**APZ42_023743, 5'-nucleotidase domain-containing protein 4 in Daphnia magna [A0A0P4X7F2]**

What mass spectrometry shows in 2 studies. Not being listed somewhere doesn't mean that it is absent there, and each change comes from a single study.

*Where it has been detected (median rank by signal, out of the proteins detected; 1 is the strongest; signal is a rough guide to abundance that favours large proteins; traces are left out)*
gut [rank 920 of 5000 (1 study)]
whole body [rank 1200 of 4400 (1 study)]
whole organism [rank 1400 of 2300 (1 study)]